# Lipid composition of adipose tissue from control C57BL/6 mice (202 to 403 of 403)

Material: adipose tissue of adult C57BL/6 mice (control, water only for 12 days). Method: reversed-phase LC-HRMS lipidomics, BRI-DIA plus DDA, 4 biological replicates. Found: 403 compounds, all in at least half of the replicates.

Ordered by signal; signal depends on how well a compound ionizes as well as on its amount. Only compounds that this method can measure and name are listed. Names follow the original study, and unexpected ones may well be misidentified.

- PE O-18:2_20:4
- PC 19:1_18:2
- PE O-18:2_22:6
- PC 36:5
- PE 18:1_20:4
- SM 36:2;O2
- TG 14:0_15:0_16:1
- SM 39:1;2O
- TG 8:0_18:1_22:6
- PC 14:0_16:0
- TG 18:1_18:2_26:2
- DG 15:0_18:1
- TG 18:0_20:1_22:6
- TG 18:1_18:2_20:1;O
- TG 18:1_22:6_22:6
- PE O-18:1_22:6
- TG 18:1_22:5_22:6
- PE 18:0_18:1
- TG 14:0_16:0_17:0
- PC 15:0_16:0
- SM 18:1;O2/17:0
- Cer 18:1;O2/24:1
- PE 18:1_22:6
- SM 38:2;O2
- DG 16:0_16:3
- LPC 18:2
- PE 16:0_18:1
- PS 18:0_20:4
- PC 37:1
- SM 34:2;O2
- PE O-16:1_18:1
- TG 27:0_18:1_18:2
- PE 16:0_20:4
- DG 16:0_18:0
- PC 16:0_17:0
- DG 14:0_16:1
- LPC 18:1
- PS 18:0_18:2
- DG 14:0_16:0
- TG 16:0_22:0_22:6
- SM 43:2;2O
- PI 18:1_20:4
- TG 18:1_25:1_18:3
- PC 32:2
- PC 18:0_22:4
- PC 33:2
- TG 16:0_22:6_24:1
- PE O-18:1_18:2
- TG 18:1_27:1_18:2
- TG 8:0_16:0_22:6
- PC 18:2_22:6
- PE 18:1_18:1
- TG 18:3_22:6_22:6
- PE O-16:1_18:2
- Cer 18:1;O2/24:0
- PC 34:4
- PE O-18:1_22:5
- TG 18:1_19:1_22:6
- PC 39:5
- PI 16:0_20:4
- PC 33:5
- Cer 18:1;O2/16:0
- PS 18:0_18:1
- SM 33:1;O2
- TG 9:0_16:0_16:0
- TG 9:0_16:0_22:6
- PC 38:1
- LPC 15:0
- Cer 18:1;O2/22:0
- PE O-16:1_20:5
- Cer 20:0;O2/18:0
- Cer 18:1;O2/23:0
- PE O-18:1_18:1
- PS 18:0_20:3
- DG 12:0_18:2
- CAR 16:0
- PS 18:1_22:6
- PC 42:7
- SM 34:1;O3
- LPC 20:4
- TG 19:1_18:2_22:6
- TG 18:1_24:1_22:6
- Cer 18:0;O2/18:0
- Cer 18:0;O2/16:0
- CAR 18:1
- DG 20:0_18:1
- PE O-17:1_20:4
- PE 16:1_18:2
- LPE 20:4
- LPE 18:0
- DG 15:0_16:0
- PE 16:1_20:4
- PE O-16:1_16:1
- PE 17:0_18:2
- SM 32:1;O2
- LPE 22:6
- PE 16:0_18:0
- LPC 19:0
- LPC 22:6
- PE 16:1_22:6
- PE 18:2_22:6
- TG 24:0_18:1_22:6
- PE 18:0_22:4
- CL 18:2_18:2_18:2_18:2
- CAR 18:0
- PI 18:0_18:2
- PE O-20:1_22:6
- PE 18:1_20:1
- PS 18:0_22:4
- PS 18:0_20:5
- CAR 14:0
- LPC 17:0
- PE 19:0_20:4
- ST 27:1;O;S
- PS 19:0_22:6
- PE 17:0_18:1
- PI 17:0_20:4
- LPE 18:1
- PE O-20:1_18:2
- LPE 16:0
- DG 14:0_14:0
- LPC 20:3
- PC O-16:0_16:0
- PC 42:5
- PC 42:6
- DG 18:0_18:0
- PG 18:1_22:6
- PE O-16:1_16:0
- CL 18:1_18:2_18:2_18:2
- PC O-16:1_16:0
- LPC 24:0
- PG 18:1_18:1
- LPE 18:2
- HexCer 42:1;O3
- PG 18:1_18:2
- LPC 20:1
- HexCer 40:1;O2
- CAR 16:1
- CAR 18:2
- PE O-20:1_18:1
- HexCer 42:2;O3
- HexCer 42:1;O2
- LPC 16:1
- PI 18:0_18:1
- PE 16:0_16:0
- PS 17:0_22:6
- PI 18:0_22:5
- HexCer 42:2;O2
- LPC 22:0
- PA 16:0_18:1
- CL 16:1_18:2_18:2_18:2
- PI 18:1_20:5
- HexCer 41:1;O2
- PE O-18:1_16:0
- HexCer 41:1;O3
- PS 20:4_22:6
- PI 18:0_22:4
- PG 22:6_22:6
- CAR 20:1
- PA 18:0_20:4
- ST 24:1;O4
- PS 34:2
- PE 17:0_18:3
- TG 20:4_22:6_22:6
- PI 18:0_22:6
- PI 39:5
- PC 29:2
- PE 19:0_20:2
- PE 16:1_16:1
- PC O-18:0_20:4
- PS 19:0_20:4
- PE 20:0_20:2
- PG 18:2_22:6
- CL 16:1_18:2_18:1_18:2
- PG 22:5_22:6
- PG 18:2_18:2
- HexCer 38:1;O2
- CL 18:1_18:2_18:1_18:2
- PS 37:4
- PE O-18:0_18:1
- PS 41:7
- LPE 20:5
- LPS 18:0
- LPE 22:4
- PG 20:4_22:6
- CL 36:3_38:5
- PI 40:7
- LPE 20:3
- LPE 15:0
- PG 16:0_22:6
- PC O-20:0_16:0
- CL 34:2_36:3
- LPE 17:0
- PG 20:3_22:6
- CAR 20:4
- PA 16:0_18:2
- CL 36:4_40:8
- PE 24:0_18:1
- LPE 20:1
- GM3 42:1;2O
- GM3 42:2;O2
- CL 18:1_18:1_18:1_18:2